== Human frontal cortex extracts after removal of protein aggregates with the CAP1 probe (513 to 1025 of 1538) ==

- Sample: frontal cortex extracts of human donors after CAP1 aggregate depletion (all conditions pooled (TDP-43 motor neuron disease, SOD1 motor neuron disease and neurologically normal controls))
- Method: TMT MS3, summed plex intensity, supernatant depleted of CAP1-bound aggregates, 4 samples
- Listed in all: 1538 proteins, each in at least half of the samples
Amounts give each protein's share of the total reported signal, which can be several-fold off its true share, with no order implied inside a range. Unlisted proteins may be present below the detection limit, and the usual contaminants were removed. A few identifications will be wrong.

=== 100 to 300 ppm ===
- AARS1
- ABHD10
- ACLY
- ADH5
- ANP32A
- ATP5F1EP2
- ATP5PD
- ATP6V1G2
- B2M
- BCAP31
- BSN
- CADM4
- CADPS
- CD44
- COX5A
- COX5B
- CRYL1
- DCTN1
- DPP6
- DPYSL4
- EIF4A2
- EPB41L2
- ERP29
- FARSB
- FASN
- FN3K
- GLTP
- GNB2
- IGHG2
- IVD
- NDRG4
- PAFAH1B2
- PCNT
- PGLS
- PPIF
- PRKACA
- PTGES3
- PVALB
- RAP1A
- RHOB
- RIDA
- RNH1
- RPS12
- SFPQ
- SH3GLB2
- SPTBN2
- STX7
- SUCLA2
- UQCRQ
- YARS1

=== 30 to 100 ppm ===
- ABI1
- ABI2
- ACAA2
- ACAT2
- ACBD7
- ACO1
- ACOT9
- ACTN2
- ACTR2
- ACYP1
- ADSS2
- AHNAK
- AK2
- AK3
- ALAD
- ALCAM
- ALYREF
- ANXA1
- ANXA11
- AP1B1
- AP2S1
- APEH
- APEX1
- APOE
- APP
- ARHGAP1
- ARL3
- ARPC1A
- ARPC3
- ARPC5
- ARPC5L
- ARRB1/ARRB2
- ASPA
- ATIC
- ATP2B2
- ATP5F1C
- ATP5F1D
- ATP5PB
- ATP5PO
- ATP6V1D
- ATP6V1H
- AUH
- BAIAP2
- BLVRB
- BPNT1
- BRK1
- BSG
- C1QBP
- C4B/C4A
- CACNA2D1
- CADM1
- CALB1
- CALB2
- CAMK2G
- CAP2
- CAPN1
- CAPNS1
- CARHSP1
- CARS1
- CAST
- CCT2
- CCT3
- CCT7
- CD200
- CD81
- CDC37
- CDH13
- CHL1
- CHMP4B/CHMP4BP1
- CKAP5
- CLASP2
- CLIP2
- CLSTN1
- CLU
- CNN3
- CNTN2
- CNTNAP1
- CNTNAP2
- COPS2
- COPS4
- CORO1C
- COX6B1
- CPE
- CPNE5
- CPNE6
- CRKL
- CST3
- CTBP1
- CTNNA2
- CTNNB1
- CTSB
- CTTN
- CUTA
- CYB5R3
- CYC1
- DAG1
- DARS1
- DCLK1
- DCUN1D1
- DDAH2
- DDB1
- DDX1
- DDX39B/DDX39A
- DLG1
- DLG2
- DMTN
- DNM2
- DPP7
- DTD1
- DUT
- DYNC1I1
- DYNC1LI2
- ECH1
- EDF1
- EHD3
- EIF3J
- EIF4B
- ELAVL2/ELAVL4
- ENOPH1
- ENSA
- EPB41L1
- EPDR1
- EPHX1
- EPN1
- ETFB
- FAHD1
- FARSA
- FBXO2
- FDPS
- FHL1
- FKBP1A
- FKBP3
- FKBP4
- FLNB
- FLOT2
- G6PD
- GARS1
- GATM
- GCDH
- GDAP1
- GET3
- GGCT
- GGH
- GLIPR2
- GLS
- GNAI1/GNAI3
- GNAQ
- GNB5
- GNG2
- GNG7
- GNPDA1
- GPD1
- GPD1L
- GPRIN1
- GPX1
- GSTT2B/GSTT2
- H2AZ2/H2AZ1
- H2BC14/H2BC15/H2BC9/…
- HADHB
- HAPLN4
- HBG2/HBG1
- HDGF
- HDGFL3
- HEBP1
- HEPACAM
- HGS
- HIBCH
- HINT2
- HMGA1
- HNRNPA1/HNRNPA1L2/HNRNPA1L3
- HNRNPA3
- HNRNPDL
- HNRNPH1
- HNRNPU
- HOMER1
- HSPA12A
- HSPB1
- HYOU1
- ICAM5
- IDH1
- IDH3B
- IDI1
- IGLL5/IGLC1
- ILF2
- ILF3
- IPO5
- IQSEC2
- KBTBD11
- KCNAB2
- KHDRBS1
- KIAA0513
- KIF5C
- KLC1
- KPNB1
- KTN1
- LAMP2
- LHPP
- LMNA
- LPP
- LY6H
- LYNX1
- MACROH2A1
- MAOB
- MAPK3
- MAPRE1
- MCAM
- MCTS1/MCTS2
- ME1
- MGST3
- MYL12A/MYL12B
- MYO5A
- NAP1L1
- NAPA
- NAXD
- NCAM2
- NCS1
- NDRG1
- NDRG3
- NDUFS1
- NDUFS2
- NDUFS6
- NDUFV2
- NECAP1
- NIT2
- NMT1
- NNT
- NONO
- NPC2
- NPTX1
- NQO2
- NSFL1C
- NUCB1
- NUCKS1
- NUDC
- NUDT21
- OGDH
- OPA1
- PA2G4
- PAICS
- PAK3
- PCBD1/PCBD2
- PCBP2/PCBP3
- PCCA
- PCLO
- PCSK1N
- PDAP1
- PDCD5
- PDCD6
- PDHX
- PDIA6
- PFDN2
- PFDN6
- PFKP
- PGAM2
- PGM2L1
- PHB1
- PHYHIP
- PHYHIPL
- PIN1
- PIP4K2A
- PITHD1
- PITRM1
- PLXNA1
- PMP2
- PNP
- PNPO
- PPA1
- PPA2
- PPP1CB
- PPP2R2A
- PREPL
- PRKAR2A
- PRKCA
- PRPS1/PRPS1L1
- PSD3
- PSMA3
- PSMA4
- PSMA6
- PSMB1
- PSMB5
- PSMB7
- PSME1
- PTGDS
- PTGES2
- PTGR1
- PTGR2
- PTMA
- PTMS
- PTPN11
- PYGM
- RAB10
- RAB2A
- RAB3C
- RAB5A
- RAB5B
- RAB5C
- RAB6B
- RAB7A
- RACK1
- RAD23B/RAD23A
- RAP2A/RAP2C
- RBMX
- RBP1
- RDX
- REEP5
- RPL12
- RPL13
- RPL21
- RPL34
- RPL4
- RPL7A
- RPL8
- RPLP1
- RPS17
- RPS23
- RPS24
- RPSA/RPSA2
- RTRAF
- RUFY3
- S100A16
- SARS1
- SCAI
- SCAMP5
- SCCPDH
- SCP2
- SDHB
- SEPTIN4
- SERBP1
- SET/SETSIP
- SGTB
- SH3BGRL2
- SH3GL1
- SH3GL3
- SLC17A7
- SLC25A3
- SLC2A3/SLC2A14
- SLC8A2
- SNTA1
- SNX12
- SORD
- SPARCL1
- SRSF3
- SSBP1
- STAM
- STRAP
- SUMO2/SUMO4/SUMO3
- SV2B
- SYNCRIP
- SYNPO
- TBCA
- TCEAL5/TCEAL3
- TIMM9
- TLN1
- TLN2
- TNC
- TOLLIP
- TOM1L2
- TOMM70
- TPM3
- TPP1
- TSN
- TTC1
- TWF2/TWF1
- TXNDC17
- TXNL1
- UBE2K
- UBE2M
- UFC1
- UQCRB
- USP14
- VAT1
- VAT1L
- VBP1
- VCL
- VDAC3
- VPS29
- VPS35
- WASF1
- WBP2
- XRCC5
- XRCC6

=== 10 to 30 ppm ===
- ACOT1/ACOT2
- ADD3
- AGL
- AHSA1
- ANXA7
- ARPC4
- ATL1
- ATP6V0D2
- BLVRA
- C11orf54
- CA4
- CAPG
- CHORDC1
- CMBL
- CMPK1
- CORO2B
- CRABP1
- CTSH
- CYB5R2
- DCTN3
- DCTN6
- DCXR
- DDX17
- DPP10
- DYNLRB1
- ELOC
- ERH
- F3
- FIS1
- GJA1
- GPD2
- GYG1
- HEBP2
- HIBADH
- HSD17B4
- IGHG3
- IMMT
- LAMP1
- LRRC57
- LRRC59
- MCEE
- NAGK
- NANS
- NAP1L4
- NARS1
- NDUFV1
- NIF3L1
- NRXN3
- NUDT5
- OAT
- OGDHL
- PDIA4
- PEPD
- PMPCB
- PSMB2
- PSMD4
- RAB4B
- RCN2
- RGS6
- RPL15
- RPL3
- RPL7
- S100A11
- SCG2
- SERPINE2
- SGIP1
- SGTA
- SHTN1
- SLC4A4
- SPR
- SSB
- STX12
- SYN3
- TAF15
- TAGLN2
- TBCB
- TFG
- TIPRL
- TSPAN7
- TXN2
- TXNRD1
- UBE2D2/UBE2D3/UBE2D4/…